Ribosomal RNA-processing protein 43 (NCU03159), Neurospora crassa

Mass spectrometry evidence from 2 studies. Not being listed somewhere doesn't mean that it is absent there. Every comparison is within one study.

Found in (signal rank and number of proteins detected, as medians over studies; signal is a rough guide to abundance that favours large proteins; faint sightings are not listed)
- conidia  #1700 of 3600 (1 study)
- cultured cells  #1700 of 3600 (1 study)
- mycelium  #2100 of 3600 (1 study)